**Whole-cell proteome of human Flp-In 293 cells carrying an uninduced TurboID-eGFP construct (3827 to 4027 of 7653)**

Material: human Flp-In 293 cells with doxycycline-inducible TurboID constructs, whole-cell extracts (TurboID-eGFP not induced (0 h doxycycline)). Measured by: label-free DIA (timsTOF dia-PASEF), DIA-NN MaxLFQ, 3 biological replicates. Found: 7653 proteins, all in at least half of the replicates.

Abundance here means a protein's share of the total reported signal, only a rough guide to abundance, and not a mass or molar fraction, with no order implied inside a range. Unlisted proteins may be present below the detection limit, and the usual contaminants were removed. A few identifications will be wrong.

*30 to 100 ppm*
Gene,Name
AARS2,"Alanine--tRNA ligase, mitochondrial"
ABCB1,ATP-dependent translocase ABCB1
ADPGK,ADP-dependent glucokinase
AKAP17A,A-kinase anchor protein 17A
AKT1,RAC-alpha serine/threonine-protein kinase
ALCAM,CD166 antigen
AMD1,S-adenosylmethionine decarboxylase proenzyme
AMFR,E3 ubiquitin-protein ligase AMFR
ANAPC4,Anaphase-promoting complex subunit 4
ANAPC5,Anaphase-promoting complex subunit 5
ANK3,Ankyrin-3
ANKRD13A,Ankyrin repeat domain-containing protein 13A
ANKS1A,Ankyrin repeat and SAM domain-containing protein 1A
AP3S2,AP-3 complex subunit sigma-2
ARAF,Serine/threonine-protein kinase A-Raf
ARG2,"Arginase-2, mitochondrial"
ARK2N,Protein ARK2N
ARL2BP,ADP-ribosylation factor-like protein 2-binding protein
ARL8A,ADP-ribosylation factor-like protein 8A
ASPSCR1,Tether containing UBX domain for GLUT4
ATG16L1,Autophagy-related protein 16-1
BBX,HMG box transcription factor BBX
BCAS3,BCAS3 microtubule associated cell migration factor
BCOR,BCL-6 corepressor
BRPF1,Peregrin
BUB1B,Mitotic checkpoint serine/threonine-protein kinase BUB1 beta
C14orf119,Uncharacterized protein C14orf119
C19orf47,Uncharacterized protein C19orf47
CAMK2B,Calcium/calmodulin-dependent protein kinase type II subunit beta
CARNMT1,Carnosine N-methyltransferase
CASTOR2,Cytosolic arginine sensor for mTORC1 subunit 2
CCDC50,Coiled-coil domain-containing protein 50
CCDC91,Coiled-coil domain-containing protein 91
CEP290,Centrosomal protein of 290 kDa
CHML,Rab proteins geranylgeranyltransferase component A 2
CIAO2A,Cytosolic iron-sulfur assembly component 2A
CKAP2,Cytoskeleton-associated protein 2
CKAP2L,Cytoskeleton-associated protein 2-like
CMC4,Cx9C motif-containing protein 4
COG1,Conserved oligomeric Golgi complex subunit 1
COMMD7,COMM domain-containing protein 7
COQ7,"NADPH-dependent 3-demethoxyubiquinone 3-hydroxylase, mitochondrial"
COQ9,"Ubiquinone biosynthesis protein COQ9, mitochondrial"
CREBBP,CREB-binding protein
CUEDC2,CUE domain-containing protein 2
DDX55,ATP-dependent RNA helicase DDX55
DECR1,"2,4-dienoyl-CoA reductase [(3E)-enoyl-CoA-producing], mitochondrial"
DEGS1,Sphingolipid delta(4)-desaturase DES1
DFFB,DNA fragmentation factor subunit beta
DGCR8,Microprocessor complex subunit DGCR8
DNPEP,Aspartyl aminopeptidase
DOP1B,Protein DOP1B
DTL,Denticleless protein homolog
DYNC2I2,Cytoplasmic dynein 2 intermediate chain 2
DYRK1A,Dual specificity tyrosine-phosphorylation-regulated kinase 1A
EFL1,Elongation factor-like GTPase 1
ELAVL2,ELAV-like protein 2
ELL,RNA polymerase II elongation factor ELL
ENTR1,Endosome-associated-trafficking regulator 1
EPG5,Ectopic P granules protein 5 homolog
EXTL2,Exostosin-like 2
FAM91A1,Protein FAM91A1
FBXL19,F-box/LRR-repeat protein 19
FBXO7,F-box only protein 7
FBXW9,F-box/WD repeat-containing protein 9
FHIP2A,FHF complex subunit HOOK interacting protein 2A
FHL3,Four and a half LIM domains protein 3
FLYWCH2,FLYWCH family member 2
FOXK2,Forkhead box protein K2
GAA,Lysosomal alpha-glucosidase
GCA,Grancalcin
GNAQ,Guanine nucleotide-binding protein G(q) subunit alpha
GPATCH8,G patch domain-containing protein 8
GRK6,G protein-coupled receptor kinase 6
GTF2A1,Transcription initiation factor IIA subunit 1
GUSB,Beta-glucuronidase
H1-0,Histone H1.0
HAUS2,HAUS augmin-like complex subunit 2
HAUS7,HAUS augmin-like complex subunit 7
HDAC3,Histone deacetylase 3
HDHD3,Haloacid dehalogenase-like hydrolase domain-containing protein 3
HEATR5B,HEAT repeat-containing protein 5B
HELZ,Probable helicase with zinc finger domain
HLTF,Helicase-like transcription factor
HSDL1,Inactive hydroxysteroid dehydrogenase-like protein 1
HSPA2,Heat shock-related 70 kDa protein 2
ID4,DNA-binding protein inhibitor ID-4
INCENP,Inner centromere protein
IRF2BPL,Probable E3 ubiquitin-protein ligase IRF2BPL
ISCA2,"Iron-sulfur cluster assembly 2 homolog, mitochondrial"
KATNB1,Katanin p80 WD40 repeat-containing subunit B1
KDM4A,Lysine-specific demethylase 4A
KIAA0319L,Dyslexia-associated protein KIAA0319-like protein
KIF20A,Kinesin-like protein KIF20A
KLHDC4,Kelch domain-containing protein 4
LIMS1,LIM and senescent cell antigen-like-containing domain protein 1
LNPEP,Leucyl-cystinyl aminopeptidase
LZIC,Protein LZIC
MBD2,Methyl-CpG-binding domain protein 2
MBLAC2,Acyl-coenzyme A thioesterase MBLAC2
MED25,Mediator of RNA polymerase II transcription subunit 25
MOCS2,Molybdopterin synthase catalytic subunit
MPHOSPH8,M-phase phosphoprotein 8
MRPS18C,Small ribosomal subunit protein bS18m
MRRF,"Ribosome-recycling factor, mitochondrial"
MSTO1,Protein misato homolog 1
MSX2,Homeobox protein MSX-2
MTMR2,"Phosphatidylinositol-3,5-bisphosphate 3-phosphatase MTMR2"
MUS81,Structure-specific endonuclease subunit MUS81
NANP,N-acylneuraminate-9-phosphatase
NCSTN,Nicastrin
NDUFA11,NADH dehydrogenase [ubiquinone] 1 alpha subcomplex subunit 11
NDUFB1,NADH dehydrogenase [ubiquinone] 1 beta subcomplex subunit 1
NEDD4,E3 ubiquitin-protein ligase NEDD4
NIBAN2,Protein Niban 2
NKIRAS1,NF-kappa-B inhibitor-interacting Ras-like protein 1
NSMCE3,Non-structural maintenance of chromosomes element 3 homolog
NUDT9,"ADP-ribose pyrophosphatase, mitochondrial"
OTUD5,OTU domain-containing protein 5
PDZD11,PDZ domain-containing protein 11
PIP4K2B,Phosphatidylinositol 5-phosphate 4-kinase type-2 beta
PIP5K1A,Phosphatidylinositol 4-phosphate 5-kinase type-1 alpha
PLEKHA5,Pleckstrin homology domain-containing family A member 5
PML,Protein PML
POFUT2,GDP-fucose protein O-fucosyltransferase 2
POLR3E,DNA-directed RNA polymerase III subunit RPC5
POR,NADPH--cytochrome P450 reductase
PPFIA1,Liprin-alpha-1
PPM1A,Protein phosphatase 1A
PPM1B,Protein phosphatase 1B
PRKCB,Protein kinase C beta type
PRKG1,cGMP-dependent protein kinase 1
PTS,6-pyruvoyl tetrahydrobiopterin synthase
PVR,Poliovirus receptor
RAB24,Ras-related protein Rab-24
RAB34,Ras-related protein Rab-34
RABAC1,Prenylated Rab acceptor protein 1
RAC3,Ras-related C3 botulinum toxin substrate 3
RANBP17,Ran-binding protein 17
RNF138,E3 ubiquitin-protein ligase RNF138
RNF7,RING-box protein 2
RPTOR,Regulatory-associated protein of mTOR
RRAGC,Ras-related GTP-binding protein C
RRP7A,Ribosomal RNA-processing protein 7 homolog A
SAP30,Histone deacetylase complex subunit SAP30
SATB1,DNA-binding protein SATB1
SCAMP4,Secretory carrier-associated membrane protein 4
SCYL1,N-terminal kinase-like protein
SEC24D,Protein transport protein Sec24D
SELENOO,"Protein adenylyltransferase SelO, mitochondrial"
SENP1,Sentrin-specific protease 1
SIRT1,NAD-dependent protein deacetylase sirtuin-1
SLAIN2,SLAIN motif-containing protein 2
SLX9,Ribosome biogenesis protein SLX9 homolog
SMAD5,Mothers against decapentaplegic homolog 5
SMARCA2,SWI/SNF-related matrix-associated actin-dependent regulator of chromatin subfamily A member 2
SMC1B,Structural maintenance of chromosomes protein 1B
SNAP47,Synaptosomal-associated protein 47
SNCA,Alpha-synuclein
SPAST,Spastin
SPATS2,Spermatogenesis-associated serine-rich protein 2
SPTBN2,"Spectrin beta chain, non-erythrocytic 2"
SPTLC2,Serine palmitoyltransferase 2
SRP19,Signal recognition particle 19 kDa protein
SSX2IP,Afadin- and alpha-actinin-binding protein
STAMBPL1,AMSH-like protease
STX17,Syntaxin-17
SYK,Tyrosine-protein kinase SYK
TADA3,Transcriptional adapter 3
TAF7,Transcription initiation factor TFIID subunit 7
TDP2,Tyrosyl-DNA phosphodiesterase 2
TEFM,"Transcription elongation factor, mitochondrial"
THAP11,THAP domain-containing protein 11
TIPIN,TIMELESS-interacting protein
TMX2,Thioredoxin-related transmembrane protein 2
TMX3,Protein disulfide-isomerase TMX3
TOP3B,DNA topoisomerase 3-beta-1
TPBG,Trophoblast glycoprotein
TRAF2,TNF receptor-associated factor 2
TRAPPC5,Trafficking protein particle complex subunit 5
TRAPPC8,Trafficking protein particle complex subunit 8
TRMT11,tRNA (guanine(10)-N(2))-methyltransferase TRMT11
UBP1,Upstream-binding protein 1
USP25,Ubiquitin carboxyl-terminal hydrolase 25
VASP,Vasodilator-stimulated phosphoprotein
VPS13C,Intermembrane lipid transfer protein VPS13C
VPS26C,Vacuolar protein sorting-associated protein 26C
VTI1A,Vesicle transport through interaction with t-SNAREs homolog 1A
WAC,WW domain-containing adapter protein with coiled-coil
WLS,Protein wntless homolog
XIAP,E3 ubiquitin-protein ligase XIAP
YEATS2,YEATS domain-containing protein 2
YIPF3,Protein YIPF3
YME1L1,ATP-dependent zinc metalloprotease YME1L1
ZBTB33,Transcriptional regulator Kaiso
ZC3H7B,Zinc finger CCCH domain-containing protein 7B
ZC3HC1,Zinc finger C3HC-type protein 1
ZNF281,Zinc finger protein 281
ZNF503,Zinc finger protein 503
ZNF629,Zinc finger protein 629
ZNF830,Zinc finger protein 830